## Escherichia coli BW25113 proteome in M9 glucose minimal medium (rows 1–513 of 1541)

The E. coli K-12 strain BW25113 was grown exponentially in M9 minimal salts with glucose as the only carbon source and no added amino acids, then lysed whole for label-free proteomics. In this medium the cells must make every amino acid and cofactor themselves.

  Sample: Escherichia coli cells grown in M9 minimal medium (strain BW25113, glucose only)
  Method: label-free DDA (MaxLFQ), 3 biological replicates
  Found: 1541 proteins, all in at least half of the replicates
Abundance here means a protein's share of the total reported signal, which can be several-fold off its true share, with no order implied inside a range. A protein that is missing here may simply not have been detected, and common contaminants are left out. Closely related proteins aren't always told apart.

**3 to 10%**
  tufA/tufB

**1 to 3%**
  crr
  cspC
  fbaA
  fusA
  hupA
  mdh
  metE
  ompA
  tsf

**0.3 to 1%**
  adk
  ahpC
  artJ
  asd
  can
  cspE
  cysK
  eno
  frr
  glnH
  glyA
  gpmA
  grxD
  hisJ
  hns
  hupB
  icd
  livJ
  metQ
  ndk
  ompF
  oppA
  osmC
  osmY
  pgk
  ptsH
  purC
  rplL
  rpmB
  rpsJ
  serC
  slyD
  sodA
  tabA
  talB
  tcyJ
  tdcF
  thrC
  tpx
  trxA
  yqjD

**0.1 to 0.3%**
  accB
  aceA
  aceB
  ackA
  apt
  arcA
  argB
  argE
  argG
  argT
  aroA
  aroF
  aroG
  artI
  aspC
  atpA
  atpD
  atpH
  bcp
  bipA
  clpP
  copA
  crp
  cysP
  dapD
  dksA
  dnaK
  dppA
  dsbA
  dut
  eda
  elaB
  erpA
  fabA
  fabB
  fabD
  fklB
  fkpA
  fldA
  ftsZ
  fur
  gapA
  gatA
  gatB
  gatY
  ghrB
  glnB
  gltA
  gltI
  gltX
  gnd
  gpmI
  groEL
  grpE
  grxB
  grxC
  guaA
  hcxB
  hdeA
  hemL
  hisA
  hisC
  hisD
  hisF
  hisG
  hisI
  ilvC
  infA
  infC
  iscR
  iscS
  iscU
  ivy
  leuB
  leuC
  leuD
  livK
  lrp
  luxS
  lysC
  map
  metAS
  metF
  metK
  minD
  minE
  mlaC
  msyB
  mtnN
  nadE
  nfsA
  nfuA
  nusA
  nusG
  ompC
  ompX
  osmE
  pal
  pfkB
  pgi
  pgl
  potD
  potF
  ppa
  ppiB
  proX
  ptsI
  purA
  purD
  purM
  purT
  pykF
  pyrC
  pyrI
  queA
  rcsB
  ribE
  rpiA
  rplA
  rplC
  rplD
  rplE
  rplF
  rplI
  rplJ
  rplK
  rplO
  rplQ
  rplS
  rplU
  rplX
  rplY
  rpmA
  rpmD
  rpmE
  rpmF
  rpoA
  rpoZ
  rpsA
  rpsB
  rpsC
  rpsE
  rpsG
  rpsH
  rpsM
  rpsP
  rpsR
  rpsS
  rpsU
  rraB
  secB
  serA
  slyB
  sodB
  sspA
  tig
  tpiA
  trhO
  trmB
  trpA
  trpB
  trpC
  trpS
  trxB
  upp
  uspA
  wbbK
  wrbA
  yahO
  yajG
  yajQ
  ybaY
  yceF
  ychF
  yeaD
  yebF
  yeeN
  yeiP
  yggX
  yncE
  yoaB
  zapB

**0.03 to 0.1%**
  accC
  aceE
  aceF
  acnB
  acpP
  acrA
  adhE
  ahpF
  argC
  argD
  argF
  argH
  argI
  argS
  aroB
  aroK
  aroL
  asnA
  asnS
  atpC
  atpF
  azoR
  bglA
  bolA
  btuE
  carA
  carB
  chrR
  cmk
  cnoX
  cpxR
  cspA
  cueO
  cyoA
  cysC
  cysH
  cysI
  cysM
  cysS
  dapA
  dapB
  dcp
  dcrB
  dcyD
  def
  deoB
  deoC
  deoD
  dkgA
  DNQ45_12795
  dolP
  efeO
  elbB
  entB
  ettA
  fabF
  fabG
  fabH
  fabI
  fabZ
  fbp
  fdx
  fkpB
  fmt
  fnr
  folE
  fre
  frmA
  ftnA
  ftsA
  galF
  galM
  galU
  gatZ
  gcvH
  gcvR
  gcvT
  gdhA
  ghrA
  glf
  glk
  glmS
  glnA
  glnS
  gloA
  gloC
  gltB
  gltD
  glyQ
  glyS
  gmhB
  gnsB
  gpt
  greA
  groES
  gshA
  gstA
  gstB
  guaB
  hchA
  hinT
  hisH
  hpt
  hsdR
  hslO
  htpG
  hxpB
  ihfA
  ihfB
  ileS
  ilvB
  ilvE
  ilvH
  ilvN
  iscA
  iscX
  kdsA
  kdsB
  kdsC
  leuS
  lolB
  lpdA
  lysA
  lysS
  malE
  maoP
  metB
  metC
  metJ
  mglB
  miaB
  mioC
  mnmA
  moaD
  moaE
  mprA
  mreB
  msrA
  msrB
  msrC
  murA
  narL
  nfsB
  nlpA
  nuoF
  nusB
  ompR
  ompT
  orn
  panC
  panD
  pckA
  pdxB
  pepD
  pepN
  pepQ
  pflB
  pgm
  pheA
  pheT
  phoP
  pncB
  ppc
  ppiA
  ppiC
  prfB
  prfC
  prlC
  proQ
  proS
  prs
  psd
  ptsN
  purH
  purK
  purL
  purN
  purU
  puuB
  pyrB
  pyrF
  pyrG
  qorA
  raiA
  rbfA
  rbsB
  rdgB
  recA
  rfbA
  rfbB
  ribC
  rimP
  rof
  rpe
  rplB
  rplM
  rplN
  rplP
  rplT
  rplV
  rpsD
  rpsI
  rraA
  sbp
  sdhA
  sdhB
  secD
  solA
  speA
  speE
  ssb
  stpA
  sucB
  sucC
  sucD
  sufA
  sufC
  suhB
  surA
  talA
  tatA
  tcyP
  thrA
  thrB
  tktA
  tktB
  tmaR
  tolB
  tyrB
  tyrS
  ubiK
  uspE
  valS
  xthA
  yaeH
  yahK
  ybaB
  ybdL
  ybgI
  ybiS
  ycaR
  yccJ
  yccU
  ycdY
  yceD
  yceI
  ycfP
  ycgM
  yciN
  yciO
  ydcL
  ydfG
  ydgH
  ydjA
  yeaK
  yebV
  yedD
  yedF
  yeeZ
  yehZ
  yfbU
  yfcD
  yfcE
  yfeX
  yfgD
  ygfZ
  yggL
  yghU
  ygiW
  yhfA
  yibN
  yihD
  yjdC
  yjeI
  yqgE
  yqjH
  ysgA
  ytfP
  znuA
  zwf

Elongation factors Tu, G and Ts, glycolytic enzymes and nucleoid proteins HU and H-NS are among the most abundant rows, as expected for growing cells. MetE ranks second, which is typical of E. coli synthesizing its own methionine without vitamin B12. Several periplasmic amino-acid binding proteins (LivJ, MetQ, ArtJ, TcyJ, GlnH, HisJ) are also prominent.